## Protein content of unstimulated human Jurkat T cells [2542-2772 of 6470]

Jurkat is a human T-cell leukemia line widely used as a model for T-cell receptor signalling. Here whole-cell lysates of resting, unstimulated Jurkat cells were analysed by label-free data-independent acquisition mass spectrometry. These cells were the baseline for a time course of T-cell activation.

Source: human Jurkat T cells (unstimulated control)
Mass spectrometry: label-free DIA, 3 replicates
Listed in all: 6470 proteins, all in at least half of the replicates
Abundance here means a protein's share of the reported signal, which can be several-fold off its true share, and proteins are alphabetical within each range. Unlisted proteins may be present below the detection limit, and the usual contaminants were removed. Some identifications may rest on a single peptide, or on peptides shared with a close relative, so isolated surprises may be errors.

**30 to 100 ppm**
AAGAB Alpha- and gamma-adaptin-binding protein p34
AAMDC Mth938 domain-containing protein
ABT1 Activator of basal transcription 1
ACBD3 Golgi resident protein GCP60
ADNP Activity-dependent neuroprotector homeobox protein
AGPAT1 1-acyl-sn-glycerol-3-phosphate acyltransferase alpha
ALDH16A1 Aldehyde dehydrogenase family 16 member A1
ALG1 Chitobiosyldiphosphodolichol beta-mannosyltransferase
AMFR E3 ubiquitin-protein ligase AMFR
AP3B1 AP-3 complex subunit beta-1
ARFGAP1 ADP-ribosylation factor GTPase-activating protein 1
ARL2BP ADP-ribosylation factor-like protein 2-binding protein
ARPC1A Actin-related protein 2/3 complex subunit 1A
ATG4B Cysteine protease ATG4B
ATG5 Autophagy protein 5
ATP6V0A1 V-type proton ATPase 116 kDa subunit a 1
AUP1 Lipid droplet-regulating VLDL assembly factor AUP1
BAK1 Bcl-2 homologous antagonist/killer
BCKDHB 2-oxoisovalerate dehydrogenase subunit beta, mitochondrial
BCL11B B-cell lymphoma/leukemia 11B
BPNT2 Golgi-resident adenosine 3',5'-bisphosphate 3'-phosphatase
BRAT1 Integrator complex assembly factor BRAT1
BRCC3 Lys-63-specific deubiquitinase BRCC36
C11orf54 Ester hydrolase C11orf54
C3 Complement C3
CASP2 Caspase-2
CASP8 Caspase-8
CCDC6 Coiled-coil domain-containing protein 6
CCNA2 Cyclin-A2
CCS Copper chaperone for superoxide dismutase
CCZ1B/CCZ1 Vacuolar fusion protein CCZ1 homolog B
CD1B T-cell surface glycoprotein CD1b
CD2 T-cell surface antigen CD2
CD2AP CD2-associated protein
CD3G T-cell surface glycoprotein CD3 gamma chain
CD81 CD81 antigen
CD82 CD82 antigen
CDC16 Cell division cycle protein 16 homolog
CDC45 Cell division control protein 45 homolog
CDK7 Cyclin-dependent kinase 7
CHMP7 Charged multivesicular body protein 7
CHTF8 Chromosome transmission fidelity protein 8 homolog
CHTOP Chromatin target of PRMT1 protein
CHUK Inhibitor of nuclear factor kappa-B kinase subunit alpha
CIAO2B Cytosolic iron-sulfur assembly component 2B
CLASP1 CLIP-associating protein 1
CLPTM1L Lipid scramblase CLPTM1L
CMAS N-acylneuraminate cytidylyltransferase
CMSS1 Protein CMSS1
CNOT2 CCR4-NOT transcription complex subunit 2
COA7 Cytochrome c oxidase assembly factor 7
COMMD3 COMM domain-containing protein 3
COMMD4 COMM domain-containing protein 4
CPT2 Carnitine O-palmitoyltransferase 2, mitochondrial
CSNK1D/CSNK1E Casein kinase I isoform delta
CTDP1 RNA polymerase II subunit A C-terminal domain phosphatase
CTNNA1 Catenin alpha-1
CWC27 Spliceosome-associated protein CWC27 homolog
CYB5R1 NADH-cytochrome b5 reductase 1
CYTH1 Cytohesin-1
DARS2 Aspartate--tRNA ligase, mitochondrial
DCTN4 Dynactin subunit 4
DCTN6 Dynactin subunit 6
DDHD2 Triacylglycerol hydrolase DDHD2
DDX19A ATP-dependent RNA helicase DDX19A
DDX24 ATP-dependent RNA helicase DDX24
DHX57/DHX36 Putative ATP-dependent RNA helicase DHX57
DIMT1 Dimethyladenosine transferase
DNAAF10 Dynein axonemal assembly factor 10
DNAJC11 DnaJ homolog subfamily C member 11
DNTT DNA nucleotidylexotransferase
DRG2 Developmentally-regulated GTP-binding protein 2
DYM Dymeclin
DYNC1I2 Cytoplasmic dynein 1 intermediate chain 2
EEFSEC Selenocysteine-specific elongation factor
EFL1 Elongation factor-like GTPase 1
ELP1 Elongator complex protein 1
ERAL1 GTPase Era, mitochondrial
ERO1B/ERO1A ERO1-like protein beta
EXOC7 Exocyst complex component 7
FADS1 Acyl-CoA (8-3)-desaturase
FAM120A Constitutive coactivator of PPAR-gamma-like protein 1
FANCD2 Fanconi anemia group D2 protein
FHIP2A FHF complex subunit HOOK interacting protein 2A
FHL1 Four and a half LIM domains protein 1
FKBP11 Peptidyl-prolyl cis-trans isomerase FKBP11
GCC1 GRIP and coiled-coil domain-containing protein 1
GEMIN4 Gem-associated protein 4
GFM1 Elongation factor G, mitochondrial
GHITM Growth hormone-inducible transmembrane protein
GINS2 DNA replication complex GINS protein PSF2
GIT1 ARF GTPase-activating protein GIT1
GMFB Glia maturation factor beta
GNL3L Guanine nucleotide-binding protein-like 3-like protein
GOPC Golgi-associated PDZ and coiled-coil motif-containing protein
GPALPP1 GPALPP motifs-containing protein 1
GRN Progranulin
GTF3C1 General transcription factor 3C polypeptide 1
GTF3C3 General transcription factor 3C polypeptide 3
GTPBP1 GTP-binding protein 1
GYS1 Glycogen [starch] synthase, muscle
HMGN4 High mobility group nucleosome-binding domain-containing protein 4
HNRNPA1L2 Heterogeneous nuclear ribonucleoprotein A1-like 2
HNRNPLL Heterogeneous nuclear ribonucleoprotein L-like
IAH1 Isoamyl acetate-hydrolyzing esterase 1 homolog
IFT27 Intraflagellar transport protein 27 homolog
ING5 Inhibitor of growth protein 5
INTS6 Integrator complex subunit 6
JMJD6 Bifunctional arginine demethylase and lysyl-hydroxylase JMJD6
KAT7 Histone acetyltransferase KAT7
KATNA1 Katanin p60 ATPase-containing subunit A1
KATNB1 Katanin p80 WD40 repeat-containing subunit B1
KIF15 Kinesin-like protein KIF15
KIF22 Kinesin-like protein KIF22
KRAS GTPase KRas
KRR1 KRR1 small subunit processome component homolog
LAMTOR3 Ragulator complex protein LAMTOR3
LAS1L Ribosomal biogenesis protein LAS1L
LIPA Lysosomal acid lipase/cholesteryl ester hydrolase
LLPH Protein LLP homolog
LRPAP1 Alpha-2-macroglobulin receptor-associated protein
LYPLA2 Acyl-protein thioesterase 2
MAPKAPK2/MAPKAPK3 MAP kinase-activated protein kinase 2
MCAT Malonyl-CoA-acyl carrier protein transacylase, mitochondrial
MDM4 Protein Mdm4
MED1 Mediator of RNA polymerase II transcription subunit 1
METTL16 RNA N(6)-adenosine-methyltransferase METTL16
MFAP1 Microfibrillar-associated protein 1
MOCS2 Molybdopterin synthase sulfur carrier subunit
MPG DNA-3-methyladenine glycosylase
MRPL17 Large ribosomal subunit protein bL17m
MRPL39 Large ribosomal subunit protein mL39
MRPL53 Large ribosomal subunit protein mL53
MRPS15 Small ribosomal subunit protein uS15m
MRPS9 Small ribosomal subunit protein uS9m
NCBP3 Nuclear cap-binding protein subunit 3
NDUFA10 NADH dehydrogenase [ubiquinone] 1 alpha subcomplex subunit 10, mitochondrial
NDUFA6 NADH dehydrogenase [ubiquinone] 1 alpha subcomplex subunit 6
NDUFC2 NADH dehydrogenase [ubiquinone] 1 subunit C2
NELFA Negative elongation factor A
NELFB Negative elongation factor B
NIBAN2 Protein Niban 2
NOL11 Nucleolar protein 11
NSUN5 28S rRNA (cytosine-C(5))-methyltransferase
NT5C2 Cytosolic purine 5'-nucleotidase
NUDT8 Mitochondrial coenzyme A diphosphatase NUDT8
NUP155 Nuclear pore complex protein Nup155
NUP35 Nucleoporin NUP35
OSBPL11 Oxysterol-binding protein-related protein 11
OSBPL8 Oxysterol-binding protein-related protein 8
OXA1L Mitochondrial inner membrane protein OXA1L
P4HA1 Prolyl 4-hydroxylase subunit alpha-1
PAAF1 Proteasomal ATPase-associated factor 1
PAPOLA/PAPOLG Poly(A) polymerase alpha
PCM1 Pericentriolar material 1 protein
PEX14 Peroxisomal membrane protein PEX14
PHAX Phosphorylated adapter RNA export protein
PHIP PH-interacting protein
PIN4 Peptidyl-prolyl cis-trans isomerase NIMA-interacting 4
PLK1 Serine/threonine-protein kinase PLK1
PMF1 Polyamine-modulated factor 1
PNPO Pyridoxine-5'-phosphate oxidase
POLR1A DNA-directed RNA polymerase I subunit RPA1
POLR2L DNA-directed RNA polymerases I, II, and III subunit RPABC5
PPIAL4C/PPIAL4G Peptidyl-prolyl cis-trans isomerase A-like 4C
PPIL3 Peptidyl-prolyl cis-trans isomerase-like 3
PPP1R18 Phostensin
PPP2R5E Serine/threonine-protein phosphatase 2A 56 kDa regulatory subunit epsilon isoform
PPWD1 Peptidylprolyl isomerase domain and WD repeat-containing protein 1
PREPL Prolyl endopeptidase-like
PRKRIP1 PRKR-interacting protein 1
PSMD10 26S proteasome non-ATPase regulatory subunit 10
PSMG2 Proteasome assembly chaperone 2
RABAC1 Prenylated Rab acceptor protein 1
RABL2A/RABL2B Rab-like protein 2A
RBM7 RNA-binding protein 7
RCL1 RNA 3'-terminal phosphate cyclase-like protein
RFTN1 Raftlin
RIF1 Telomere-associated protein RIF1
RIGI Antiviral innate immune response receptor RIG-I
RNMT mRNA cap guanine-N(7) methyltransferase
RRBP1 Ribosome-binding protein 1
RRP7A Ribosomal RNA-processing protein 7 homolog A
RUFY3/RUFY1 Protein RUFY3
SAAL1 Protein SAAL1
SAR1B Small COPII coat GTPase SAR1B
SCFD1 Sec1 family domain-containing protein 1
SCO1 Protein SCO1 homolog, mitochondrial
SERF2 Small EDRK-rich factor 2
SH2D1A SH2 domain-containing protein 1A
SHPK Sedoheptulokinase
SLC25A10 Mitochondrial dicarboxylate carrier
SMAD2 Mothers against decapentaplegic homolog 2
SNRNP27 U4/U6.U5 small nuclear ribonucleoprotein 27 kDa protein
SQLE Squalene monooxygenase
STAG2 Cohesin subunit SA-2
STAM2/STAM Signal transducing adapter molecule 2
STRN Striatin
STRN3 Striatin-3
STX4 Syntaxin-4
STX8 Syntaxin-8
SUGP2 SURP and G-patch domain-containing protein 2
TAL1 T-cell acute lymphocytic leukemia protein 1
TAOK3 Serine/threonine-protein kinase TAO3
TAP1 Antigen peptide transporter 1
TMEM11 Transmembrane protein 11, mitochondrial
TP53BP1 TP53-binding protein 1
TP53RK EKC/KEOPS complex subunit TP53RK
TPMT Thiopurine S-methyltransferase
TRABD TraB domain-containing protein
TRAPPC4 Trafficking protein particle complex subunit 4
TRMT2A tRNA (uracil-5-)-methyltransferase homolog A
TRNT1 CCA tRNA nucleotidyltransferase 1, mitochondrial
TTC5 Tetratricopeptide repeat protein 5
UBA52 Ubiquitin-ribosomal protein eL40 fusion protein
UBE2E1/UBE2E2 Ubiquitin-conjugating enzyme E2 E1
UBE2G1 Ubiquitin-conjugating enzyme E2 G1
URB1 Nucleolar pre-ribosomal-associated protein 1
URB2 Unhealthy ribosome biogenesis protein 2 homolog
USP22 Ubiquitin carboxyl-terminal hydrolase 22
USP47 Ubiquitin carboxyl-terminal hydrolase 47
VIRMA Protein virilizer homolog
VPS26B Vacuolar protein sorting-associated protein 26B
VPS33A Vacuolar protein sorting-associated protein 33A
XRCC4 DNA repair protein XRCC4
YEATS4 YEATS domain-containing protein 4
YIF1B Protein YIF1B
ZFPL1 Zinc finger protein-like 1
ZMPSTE24 CAAX prenyl protease 1 homolog
ZNF622 Cytoplasmic 60S subunit biogenesis factor ZNF622
ZW10 Centromere/kinetochore protein zw10 homolog